== Angiopoietin like 2 (ANGPTL2), Equus caballus ==

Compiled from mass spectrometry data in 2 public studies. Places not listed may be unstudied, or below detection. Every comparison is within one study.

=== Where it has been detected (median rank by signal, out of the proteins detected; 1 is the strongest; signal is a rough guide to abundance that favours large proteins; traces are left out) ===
articular cartilage | #780 of 3000 (1 study)
deep digital flexor tendon | #1300 of 3900 (1 study)
superficial digital flexor tendon | #1700 of 4600 (1 study)
common digital extensor tendon | #1600 of 3800 (1 study)